# Glutamate receptor ionotropic, kainate 2 (GRIK2), Homo sapiens [Q13002]

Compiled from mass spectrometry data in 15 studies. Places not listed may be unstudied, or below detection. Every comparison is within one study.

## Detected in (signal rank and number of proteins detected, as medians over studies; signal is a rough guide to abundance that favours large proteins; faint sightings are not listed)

• mesenchymal stem cells — no. 2500 of 7500 (1 study)
• prefrontal cortex — no. 3200 of 8500 (1 study)
• white matter — no. 3000 of 6900 (1 study)
• cerebellum — no. 2600 of 3700 (1 study)
• brain — no. 3800 of 6300 (1 study)
• renal proximal tubular epithelial cells (Homo sapiens with BK polyomavirus) — no. 4400 of 6400 (1 study)
• iPSC-derived dopaminergic neurons — no. 5900 of 8800 (1 study)

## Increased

• cortical organoids (IDMA medium) vs undifferentiated iPSCs [10-week cortical organoids differentiated from human induced pluripotent stem cells vs human induced pluripotent stem cells (UCLiOO017-A-1 line)]: quantified only in IDMA organoid (n=3)
• cortical organoids (BrainPhys medium) vs undifferentiated iPSCs [10-week cortical organoids differentiated from human induced pluripotent stem cells vs human induced pluripotent stem cells (UCLiOO017-A-1 line)]: quantified only in BrainPhys organoid (n=3)
• 14 days of differentiation (PBS) vs undifferentiated [human neural stem cells differentiated in culture for 14 days vs human neural stem cells in culture]: quantified only in PBS (n=3)
• MG132 (from 2 h after infection) vs no MG132, in vaccinia virus infection at 12 h [human HFFF-TERT fibroblasts]: 2x (n=3)
• day 2 vs day 0 of neuronal differentiation [H9 human embryonic stem cells differentiating into induced neurons by NGN2 induction]: 2.2x (n=2)
• day 4 vs day 0 of neuronal differentiation [H9 human embryonic stem cells differentiating into induced neurons by NGN2 induction]: 2.5x (n=2)
• day 6 vs day 0 of neuronal differentiation [H9 human embryonic stem cells differentiating into induced neurons by NGN2 induction]: 4.1x (n=2)
• day 8 vs day 0 of neuronal differentiation [H9 human embryonic stem cells differentiating into induced neurons by NGN2 induction]: 8.1x (n=2); this study has 2 more such comparisons
• day 7 of neuronal induction vs undifferentiated iPSCs [human iPSC-derived cells carrying doxycycline-inducible NGN2, cultured feeder-free]: quantified only in Day 7 neurons (n=3)
• day 14 of neuronal induction vs undifferentiated iPSCs [human iPSC-derived cells carrying doxycycline-inducible NGN2, cultured feeder-free]: quantified only in Day 14 neurons (n=3)
• ALKAL2 with lorlatinib vs ALKAL2 alone, 24 h [human NB1 neuroblastoma cells]: 1.4x (n=2)
• day 8 vs day 0 of neuronal induction, 2D culture [human ReNcell neural stem cells differentiated into neurons]: 2.1x (n=2)
• day 18 vs day 0 of neuronal induction, 2D culture [human ReNcell neural stem cells differentiated into neurons]: 2x (n=2)
• day 8 vs day 0 of neuronal induction, 3D culture [human ReNcell neural stem cells differentiated into neurons]: 2x (n=2)
• day 18 vs day 0 of neuronal induction, 3D culture [human ReNcell neural stem cells differentiated into neurons]: 1.8x (n=2)
• differentiation for 10 days vs undifferentiated, wild type [human SH-SY5Y neuroblastoma cells]: quantified only in WT differentiated 10 (n=3)